# RH11 DEAD-box ATP-dependent RNA helicase 11 in Arabidopsis thaliana

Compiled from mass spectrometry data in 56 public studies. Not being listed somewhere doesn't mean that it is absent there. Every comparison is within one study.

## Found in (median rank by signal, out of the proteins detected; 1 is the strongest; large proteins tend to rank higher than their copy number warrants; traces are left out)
mature pollen | no. 330 of 3700 (1 study)
cell suspension culture | no. 420 of 4800 (1 study)
seed | no. 830 of 7800 (1 study)
root | no. 750 of 5700 (6 studies, 250 to 2900)
shoot | no. 880 of 4400 (5 studies, 600 to 3900)
cultured cells | no. 930 of 3500 (3 studies, 580 to 1300)
leaf epidermis | no. 960 of 3700 (1 study)
seedling | no. 1000 of 3800 (19 studies, middle half 830 to 1400)
embryo | no. 800 of 1900 (1 study)
seedling (Arabidopsis thaliana with Actinacidiphila bryophytorum) | no. 1000 of 2400 (1 study)
seedling (Arabidopsis thaliana with Actinacidiphila cocklensis) | no. 1000 of 2400 (1 study)
leaf | no. 1200 of 3000 (7 studies, 500 to 1800)
rosette | no. 1100 of 2500 (3 studies, 1000 to 3800)
dry seed | no. 1800 of 2800 (1 study)
whole plant | no. 2400 of 4600 (4 studies, 660 to 4100)

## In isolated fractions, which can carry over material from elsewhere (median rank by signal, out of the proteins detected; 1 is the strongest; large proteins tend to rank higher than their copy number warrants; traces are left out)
cell suspension culture, soluble fraction | no. 420 of 6000 (1 study)
cultured cells, clathrin-coated vesicles | no. 330 of 3400 (1 study)
leaf nuclei, nuclear extract | no. 440 of 1600 (1 study)
root, plasma membrane | no. 1100 of 4800 (1 study)

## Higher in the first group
Arabidopsis thaliana suspension cell cultures; phosphate vs phosphate-starved: 1.6-fold (n=4)
leaves of hydroponically grown Arabidopsis thaliana Col-0 wild-type plants; cold (5 °C, 7 days) in the dark vs 20 °C at standard light, both with dexamethasone: 3.3-fold

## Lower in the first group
seeds of Arabidopsis thaliana accession Cvi-0; imbibed (48 h) vs after-ripened seeds, monosomal fraction: 6.1-fold (n=3)
seeds of Arabidopsis thaliana accession Cvi-0 vs seeds of Arabidopsis thaliana accession Col-0; Cvi-0 vs Col-0, imbibed seeds, monosomal fraction: 2.8-fold (n=3)
Arabidopsis thaliana Col-0 plants; carbon starvation vs control with carbon: 2.2-fold (n=4)
Arabidopsis thaliana Col-0 plants; nitrogen starvation vs control with nitrogen: 3.7-fold (n=4)
Arabidopsis thaliana plants; nitrogen starvation vs control with nitrogen, in atg5 knockout: 2-fold (n=4)
Arabidopsis thaliana plants; nitrogen starvation vs control with nitrogen, in atg7 knockout: 2.6-fold (n=4)
Arabidopsis thaliana plants; nitrogen starvation vs control with nitrogen, in atg8 nine-gene mutant: 2.5-fold (n=4)

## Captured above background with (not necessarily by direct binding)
pull-downs from leaves of four-week-old Arabidopsis thaliana plants 24 h after spraying with 0.5 mM salicylic acid; K48-linked tetraubiquitin pull-down vs monoubiquitin: 2.9-fold (n=3)
pull-downs from leaves of four-week-old Arabidopsis thaliana plants 24 h after spraying with 0.5 mM salicylic acid; M1-linked tetraubiquitin pull-down vs monoubiquitin: 4-fold (n=3)
anti-GFP pull-downs from Arabidopsis thaliana seedlings; GFP-AGO1 pull-down vs Col-0 (no GFP) control pull-down, both after 1 h at 37°C: 7.7-fold (n=4)
streptavidin bead pull-downs of nucleoplasmic extracts from aerial parts of 14-day-old Arabidopsis thaliana Col-0 plants; pri-miR159a stem-loop RNA pull-down vs empty beads: 3.3-fold (n=4)